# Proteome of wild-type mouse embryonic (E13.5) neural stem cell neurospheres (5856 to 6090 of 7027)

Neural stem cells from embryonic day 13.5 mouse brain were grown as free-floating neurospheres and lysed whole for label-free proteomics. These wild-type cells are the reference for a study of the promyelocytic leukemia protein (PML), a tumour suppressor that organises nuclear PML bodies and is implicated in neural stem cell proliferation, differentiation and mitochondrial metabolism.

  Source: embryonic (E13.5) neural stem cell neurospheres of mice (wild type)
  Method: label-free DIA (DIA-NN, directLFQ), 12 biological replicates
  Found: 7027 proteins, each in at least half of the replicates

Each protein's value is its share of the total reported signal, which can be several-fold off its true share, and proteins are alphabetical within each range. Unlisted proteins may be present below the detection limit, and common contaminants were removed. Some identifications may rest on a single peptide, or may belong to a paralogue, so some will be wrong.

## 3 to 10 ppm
{"Gene name": "Abhd17a", "Description": "Alpha/beta hydrolase domain-containing protein 17A"}
{"Gene name": "Acsl1", "Description": "Long-chain-fatty-acid--CoA ligase 1"}
{"Gene name": "Afap1", "Description": "Actin filament-associated protein 1"}
{"Gene name": "Ahnak", "Description": "AHNAK nucleoprotein"}
{"Gene name": "Airim", "Description": "AFG2-interacting ribosome maturation factor"}
{"Gene name": "Akr1c6", "Description": "Estradiol 17 beta-dehydrogenase 5"}
{"Gene name": "Anapc10", "Description": "Anaphase-promoting complex subunit 10"}
{"Gene name": "Apbb2/Apbb1", "Description": "Amyloid beta precursor protein binding family B member 2"}
{"Gene name": "Asic1", "Description": "Acid-sensing ion channel 1"}
{"Gene name": "Atp6v1f", "Description": "V-type proton ATPase subunit F"}
{"Gene name": "Atr", "Description": "Serine/threonine-protein kinase ATR"}
{"Gene name": "Atrnl1", "Description": "Attractin-like protein 1"}
{"Gene name": "AW551984", "Description": "von Willebrand factor A domain-containing protein 5A"}
{"Gene name": "B2m", "Description": "Beta-2-microglobulin"}
{"Gene name": "Bltp3b", "Description": "Bridge-like lipid transfer protein family member 3B"}
{"Gene name": "Bmi1", "Description": "Polycomb complex protein BMI-1"}
{"Gene name": "Bola3", "Description": "BolA-like protein 3"}
{"Gene name": "Brd9", "Description": "Bromodomain-containing protein 9"}
{"Gene name": "Bud13", "Description": "BUD13 homolog"}
{"Gene name": "C1galt1", "Description": "Glycoprotein-N-acetylgalactosamine 3-beta-galactosyltransferase 1"}
{"Gene name": "Cacna2d4", "Description": "Voltage-dependent calcium channel subunit alpha-2/delta-4"}
{"Gene name": "Cadm3", "Description": "Cell adhesion molecule 3"}
{"Gene name": "Casc3", "Description": "Protein CASC3"}
{"Gene name": "Cdk5rap2", "Description": "CDK5 regulatory subunit-associated protein 2"}
{"Gene name": "Cenpa", "Description": "Histone H3-like centromeric protein A"}
{"Gene name": "Cep55", "Description": "Centrosomal protein of 55 kDa"}
{"Gene name": "Cldnd1", "Description": "Claudin domain-containing protein 1"}
{"Gene name": "Cmpk2", "Description": "UMP-CMP kinase 2, mitochondrial"}
{"Gene name": "Cox14", "Description": "Cytochrome c oxidase assembly protein COX14"}
{"Gene name": "Cr1l", "Description": "Complement component receptor 1-like protein"}
{"Gene name": "Cuedc2", "Description": "CUE domain-containing protein 2"}
{"Gene name": "Cxxc5", "Description": "CXXC-type zinc finger protein 5"}
{"Gene name": "Cyth1", "Description": "Cytohesin-1"}
{"Gene name": "Ddit4", "Description": "DNA damage-inducible transcript 4 protein"}
{"Gene name": "Desi2", "Description": "Deubiquitinase DESI2"}
{"Gene name": "Dlgap3", "Description": "Disks large-associated protein 3"}
{"Gene name": "Dmac2l", "Description": "ATP synthase subunit s, mitochondrial"}
{"Gene name": "Dnajc1", "Description": "DnaJ homolog subfamily C member 1"}
{"Gene name": "Dnajc25", "Description": "DnaJ homolog subfamily C member 25"}
{"Gene name": "Drc7", "Description": "Dynein regulatory complex subunit 7"}
{"Gene name": "Dsn1", "Description": "Kinetochore-associated protein DSN1 homolog"}
{"Gene name": "Dstyk", "Description": "Dual serine/threonine and tyrosine protein kinase"}
{"Gene name": "Dxo", "Description": "Decapping and exoribonuclease protein"}
{"Gene name": "Dym", "Description": "Dymeclin"}
{"Gene name": "E0CYV9", "Description": "Uncharacterized protein C4orf54 homolog"}
{"Gene name": "Ebf2", "Description": "Transcription factor COE2"}
{"Gene name": "Emb", "Description": "Embigin"}
{"Gene name": "Eml1", "Description": "Echinoderm microtubule-associated protein-like 1"}
{"Gene name": "Eno2", "Description": "Gamma-enolase"}
{"Gene name": "Eras", "Description": "GTPase ERas"}
{"Gene name": "Ercc1", "Description": "DNA excision repair protein ERCC-1"}
{"Gene name": "Etv6", "Description": "Transcription factor ETV6"}
{"Gene name": "F3", "Description": "Tissue factor"}
{"Gene name": "Fam118b", "Description": "Protein FAM118B"}
{"Gene name": "Fam136a", "Description": "Protein FAM136A"}
{"Gene name": "Fam171a2", "Description": "Protein FAM171A2"}
{"Gene name": "Fam234a", "Description": "Protein FAM234A"}
{"Gene name": "Fastkd5", "Description": "FAST kinase domain-containing protein 5, mitochondrial"}
{"Gene name": "Fbxl15", "Description": "F-box/LRR-repeat protein 15"}
{"Gene name": "Fez2", "Description": "Fasciculation and elongation protein zeta-2"}
{"Gene name": "Fhit", "Description": "Bis(5'-adenosyl)-triphosphatase"}
{"Gene name": "Fkbp10", "Description": "Peptidyl-prolyl cis-trans isomerase FKBP10"}
{"Gene name": "Frs2", "Description": "Fibroblast growth factor receptor substrate 2"}
{"Gene name": "Fsip2", "Description": "Fibrous sheath-interacting protein 2"}
{"Gene name": "Fsip2l", "Description": "Fibrous sheath-interacting protein 2-like"}
{"Gene name": "Fxn", "Description": "Frataxin, mitochondrial"}
{"Gene name": "Fxyd6", "Description": "FXYD domain-containing ion transport regulator 6"}
{"Gene name": "Fzr1", "Description": "Fizzy-related protein homolog"}
{"Gene name": "G6pc3", "Description": "Glucose-6-phosphatase 3"}
{"Gene name": "Galnt12", "Description": "Polypeptide N-acetylgalactosaminyltransferase 12"}
{"Gene name": "Gas1", "Description": "Growth arrest-specific protein 1"}
{"Gene name": "Gbp3", "Description": "Guanylate-binding protein 3"}
{"Gene name": "Gcfc2", "Description": "Intron Large complex component GCFC2"}
{"Gene name": "Gemin6", "Description": "Gem-associated protein 6"}
{"Gene name": "Gpc2", "Description": "Glypican-2"}
{"Gene name": "Gpn3", "Description": "GPN-loop GTPase 3"}
{"Gene name": "Gpr108", "Description": "Protein GPR108"}
{"Gene name": "Gpr156", "Description": "Probable G-protein coupled receptor 156"}
{"Gene name": "Gtf2h2", "Description": "General transcription factor IIH subunit 2"}
{"Gene name": "Gtpbp8", "Description": "GTP-binding protein 8"}
{"Gene name": "Gtse1", "Description": "G2 and S phase-expressed protein 1"}
{"Gene name": "Hap1", "Description": "Huntingtin-associated protein 1"}
{"Gene name": "Hdac4", "Description": "Histone deacetylase 4"}
{"Gene name": "Hint3", "Description": "Adenosine 5'-monophosphoramidase HINT3"}
{"Gene name": "Igf1r", "Description": "Insulin-like growth factor 1 receptor"}
{"Gene name": "Ing1", "Description": "Inhibitor of growth protein 1"}
{"Gene name": "Ing5", "Description": "Inhibitor of growth protein 5"}
{"Gene name": "Inpp4a", "Description": "Inositol polyphosphate-4-phosphatase type I A"}
{"Gene name": "Ins1", "Description": "Insulin-1"}
{"Gene name": "Iqcb1", "Description": "IQ calmodulin-binding motif-containing protein 1"}
{"Gene name": "Irf2", "Description": "Interferon regulatory factor 2"}
{"Gene name": "Itga3", "Description": "Integrin alpha-3"}
{"Gene name": "Itprip", "Description": "Inositol 1,4,5-trisphosphate receptor-interacting protein"}
{"Gene name": "Jade3", "Description": "Protein Jade-3"}
{"Gene name": "Jmjd7", "Description": "Bifunctional peptidase and (3S)-lysyl hydroxylase Jmjd7"}
{"Gene name": "Kcnip3", "Description": "Calsenilin"}
{"Gene name": "Kdm5a", "Description": "Lysine-specific demethylase 5A"}
{"Gene name": "Kiaa0513", "Description": "Uncharacterized protein KIAA0513"}
{"Gene name": "Kif14", "Description": "Kinesin-like protein KIF14"}
{"Gene name": "Knop1", "Description": "Lysine-rich nucleolar protein 1"}
{"Gene name": "Lig4", "Description": "DNA ligase 4"}
{"Gene name": "Lin7a", "Description": "Protein lin-7 homolog A"}
{"Gene name": "Lipt1", "Description": "Lipoyl amidotransferase LIPT1, mitochondrial"}
{"Gene name": "Lrrc8d", "Description": "Volume-regulated anion channel subunit LRRC8D"}
{"Gene name": "Lyrm4", "Description": "LYR motif-containing protein 4"}
{"Gene name": "Map3k11", "Description": "Mitogen-activated protein kinase kinase kinase 11"}
{"Gene name": "Mdm1", "Description": "Nuclear protein MDM1"}
{"Gene name": "Med13", "Description": "Mediator of RNA polymerase II transcription subunit 13"}
{"Gene name": "Med18", "Description": "Mediator of RNA polymerase II transcription subunit 18"}
{"Gene name": "Mettl26", "Description": "Methyltransferase-like 26"}
{"Gene name": "Mettl6", "Description": "tRNA N(3)-cytidine methyltransferase METTL6"}
{"Gene name": "Mfsd1", "Description": "Lysosomal dipeptide transporter MFSD1"}
{"Gene name": "Mink1", "Description": "Misshapen-like kinase 1"}
{"Gene name": "Mllt3", "Description": "Protein AF-9"}
{"Gene name": "Mmel1", "Description": "Membrane metallo-endopeptidase-like 1"}
{"Gene name": "Mrgbp", "Description": "MRG/MORF4L-binding protein"}
{"Gene name": "Mrpl20", "Description": "Large ribosomal subunit protein bL20m"}
{"Gene name": "Mrpl54", "Description": "Large ribosomal subunit protein mL54"}
{"Gene name": "Msantd7", "Description": "Myb/SANT DNA binding domain containing 7"}
{"Gene name": "Msrb2", "Description": "Methionine-R-sulfoxide reductase B2, mitochondrial"}
{"Gene name": "Mtg1", "Description": "Mitochondrial ribosome-associated GTPase 1"}
{"Gene name": "Mtrfr", "Description": "Mitochondrial translation release factor in rescue"}
{"Gene name": "N4bp1", "Description": "NEDD4-binding protein 1"}
{"Gene name": "Nacad", "Description": "NAC-alpha domain-containing protein 1"}
{"Gene name": "Naf1", "Description": "H/ACA ribonucleoprotein complex non-core subunit NAF1"}
{"Gene name": "Nat2", "Description": "Arylamine N-acetyltransferase 2"}
{"Gene name": "Nav3", "Description": "Neuron navigator 3"}
{"Gene name": "Ncoa4", "Description": "Nuclear receptor coactivator 4"}
{"Gene name": "Nek4", "Description": "Serine/threonine-protein kinase Nek4"}
{"Gene name": "Nemp1", "Description": "Nuclear envelope integral membrane protein 1"}
{"Gene name": "Neu1", "Description": "Sialidase-1"}
{"Gene name": "Nkapd1", "Description": "NKAP domain containing 1"}
{"Gene name": "Nkx2-2", "Description": "Homeobox protein Nkx-2.2"}
{"Gene name": "Nsmce3", "Description": "Non-structural maintenance of chromosomes element 3 homolog"}
{"Gene name": "Nyap1", "Description": "Neuronal tyrosine-phosphorylated phosphoinositide-3-kinase adapter 1"}
{"Gene name": "Or51h1", "Description": "Olfactory receptor"}
{"Gene name": "Osbpl10", "Description": "Oxysterol-binding protein-related protein 10"}
{"Gene name": "Oxsm", "Description": "3-oxoacyl-[acyl-carrier-protein] synthase, mitochondrial"}
{"Gene name": "Pabpc6", "Description": "Polyadenylate-binding protein"}
{"Gene name": "Pacsin1/Pacsin2", "Description": "Protein kinase C and casein kinase substrate in neurons protein 1"}
{"Gene name": "Pan2", "Description": "PAN2-PAN3 deadenylation complex catalytic subunit Pan2"}
{"Gene name": "Pank1", "Description": "Pantothenate kinase 1"}
{"Gene name": "Pank2", "Description": "Pantothenate kinase 2, mitochondrial"}
{"Gene name": "Pde10a", "Description": "cAMP and cAMP-inhibited cGMP 3',5'-cyclic phosphodiesterase 10A"}
{"Gene name": "Peak1", "Description": "Inactive tyrosine-protein kinase PEAK1"}
{"Gene name": "Peg3", "Description": "Paternally-expressed gene 3 protein"}
{"Gene name": "Phf10", "Description": "PHD finger protein 10"}
{"Gene name": "Phlpp2", "Description": "PH domain leucine-rich repeat-containing protein phosphatase 2"}
{"Gene name": "Plce1", "Description": "1-phosphatidylinositol 4,5-bisphosphate phosphodiesterase epsilon-1"}
{"Gene name": "Pls1/Pls3", "Description": "Plastin-1"}
{"Gene name": "Pop7", "Description": "Ribonuclease P protein subunit p20"}
{"Gene name": "Ppp1r2", "Description": "Protein phosphatase inhibitor 2"}
{"Gene name": "Prdm2", "Description": "PR domain zinc finger protein 2"}
{"Gene name": "Psme3ip1", "Description": "PSME3-interacting protein"}
{"Gene name": "Pstpip2", "Description": "Proline-serine-threonine phosphatase-interacting protein 2"}
{"Gene name": "Ptges3l", "Description": "Putative protein PTGES3L"}
{"Gene name": "Ptp4a1", "Description": "Protein tyrosine phosphatase type IVA 1"}
{"Gene name": "Ptpre", "Description": "Receptor-type tyrosine-protein phosphatase epsilon"}
{"Gene name": "Ptrhd1", "Description": "Putative peptidyl-tRNA hydrolase PTRHD1"}
{"Gene name": "Q8R3Y5", "Description": "Uncharacterized protein C19orf47 homolog"}
{"Gene name": "Qpct", "Description": "Glutaminyl-peptide cyclotransferase"}
{"Gene name": "Rdh12", "Description": "Retinol dehydrogenase 12"}
{"Gene name": "Rel/Rela", "Description": "Proto-oncogene c-Rel"}
{"Gene name": "Rhbdd2", "Description": "Rhomboid domain-containing protein 2"}
{"Gene name": "Rhno1", "Description": "RAD9, HUS1, RAD1-interacting nuclear orphan protein 1"}
{"Gene name": "Ric8b", "Description": "Chaperone Ric-8B"}
{"Gene name": "Riok2", "Description": "Serine/threonine-protein kinase RIO2"}
{"Gene name": "Rmnd5a", "Description": "E3 ubiquitin-protein ligase RMND5A"}
{"Gene name": "Rnf126", "Description": "E3 ubiquitin-protein ligase RNF126"}
{"Gene name": "Rnf32", "Description": "RING finger protein 32"}
{"Gene name": "Rpl39", "Description": "Large ribosomal subunit protein eL39"}
{"Gene name": "Rps19bp1", "Description": "Active regulator of SIRT1"}
{"Gene name": "S100b", "Description": "Protein S100-B"}
{"Gene name": "Samd8", "Description": "Sphingomyelin synthase-related protein 1"}
{"Gene name": "Sepsecs", "Description": "O-phosphoseryl-tRNA(Sec) selenium transferase"}
{"Gene name": "Serpina5", "Description": "Plasma serine protease inhibitor"}
{"Gene name": "Sez6l", "Description": "Seizure 6-like protein"}
{"Gene name": "Sgk3", "Description": "Serine/threonine-protein kinase Sgk3"}
{"Gene name": "Sh3d19", "Description": "SH3 domain-containing protein 19"}
{"Gene name": "Slc1a5", "Description": "Neutral amino acid transporter B(0)"}
{"Gene name": "Slc25a42", "Description": "Mitochondrial coenzyme A transporter SLC25A42"}
{"Gene name": "Slc34a2", "Description": "Sodium-dependent phosphate transport protein 2B"}
{"Gene name": "Slc39a11", "Description": "Zinc transporter ZIP11"}
{"Gene name": "Slfn9", "Description": "Schlafen family member 9"}
{"Gene name": "Sp2", "Description": "Transcription factor Sp2"}
{"Gene name": "Srebf2", "Description": "Sterol regulatory element-binding protein 2"}
{"Gene name": "St3gal2", "Description": "CMP-N-acetylneuraminate-beta-galactosamide-alpha-2,3-sialyltransferase 2"}
{"Gene name": "Taok2", "Description": "Serine/threonine-protein kinase TAO2"}
{"Gene name": "Tbc1d20", "Description": "TBC1 domain family member 20"}
{"Gene name": "Tcf19", "Description": "Transcription factor 19-like protein"}
{"Gene name": "Tcf25", "Description": "Ribosome quality control complex subunit TCF25"}
{"Gene name": "Tchh", "Description": "Trichohyalin"}
{"Gene name": "Tdp2", "Description": "Tyrosyl-DNA phosphodiesterase 2"}
{"Gene name": "Them6", "Description": "Protein THEM6"}
{"Gene name": "Tjap1", "Description": "Tight junction-associated protein 1"}
{"Gene name": "Tk2", "Description": "Thymidine kinase 2, mitochondrial"}
{"Gene name": "Tle4", "Description": "Transducin-like enhancer protein 4"}
{"Gene name": "Tmed1", "Description": "Transmembrane emp24 domain-containing protein 1"}
{"Gene name": "Tmem160", "Description": "Transmembrane protein 160"}
{"Gene name": "Tmem201", "Description": "Transmembrane protein 201"}
{"Gene name": "Tmem223", "Description": "Transmembrane protein 223"}
{"Gene name": "Tmem258", "Description": "Dolichyl-diphosphooligosaccharide--protein glycosyltransferase subunit TMEM258"}
{"Gene name": "Tmsb4x", "Description": "Thymosin beta-4"}
{"Gene name": "Tomm40l", "Description": "Mitochondrial import receptor subunit TOM40B"}
{"Gene name": "Trafd1", "Description": "TRAF-type zinc finger domain-containing protein 1"}
{"Gene name": "Tram1", "Description": "Translocating chain-associated membrane protein 1"}
{"Gene name": "Trim27", "Description": "Zinc finger protein RFP"}
{"Gene name": "Trim44", "Description": "Tripartite motif-containing protein 44"}
{"Gene name": "Trim59", "Description": "Tripartite motif-containing protein 59"}
{"Gene name": "Trim62", "Description": "E3 ubiquitin-protein ligase TRIM62"}
{"Gene name": "Tro", "Description": "Melanoma-associated antigen D1"}
{"Gene name": "Trub1", "Description": "Pseudouridylate synthase TRUB1"}
{"Gene name": "Tspyl4", "Description": "Testis-specific Y-encoded-like protein 4"}
{"Gene name": "Ttk", "Description": "Dual specificity protein kinase TTK"}
{"Gene name": "Ubl3", "Description": "Ubiquitin-like protein 3"}
{"Gene name": "Ugt1a6/Ugt1a7", "Description": "UDP-glucuronosyltransferase 1A6"}
{"Gene name": "Usf2", "Description": "Upstream stimulatory factor 2"}
{"Gene name": "Usp33", "Description": "Ubiquitin carboxyl-terminal hydrolase 33"}
{"Gene name": "Ust", "Description": "Uronyl 2-sulfotransferase"}
{"Gene name": "Vcpkmt", "Description": "Protein N-lysine methyltransferase METTL21D"}
{"Gene name": "Vma12", "Description": "Vacuolar ATPase assembly protein VMA12"}
{"Gene name": "Vps37b", "Description": "Vacuolar protein sorting-associated protein 37B"}
{"Gene name": "Wdr76", "Description": "WD repeat-containing protein 76"}
{"Gene name": "Wtap", "Description": "Pre-mRNA-splicing regulator WTAP"}
{"Gene name": "Wwc2", "Description": "Protein WWC2"}
{"Gene name": "Zbtb33", "Description": "Transcriptional regulator Kaiso"}
{"Gene name": "Zdhhc5", "Description": "Palmitoyltransferase ZDHHC5"}
{"Gene name": "Zfp109", "Description": "Zinc finger protein 109"}
{"Gene name": "Zfp362", "Description": "Zinc finger protein 362"}
{"Gene name": "Zfyve21", "Description": "Zinc finger FYVE domain-containing protein 21"}
{"Gene name": "Zkscan1", "Description": "Zinc finger protein with KRAB and SCAN domains 1"}
{"Gene name": "Zkscan3", "Description": "Zinc finger protein with KRAB and SCAN domains 3"}
{"Gene name": "Zmym3", "Description": "Zinc finger MYM-type protein 3"}
{"Gene name": "Znf592", "Description": "Zinc finger protein 592"}
{"Gene name": "Znf668", "Description": "Zinc finger protein 668"}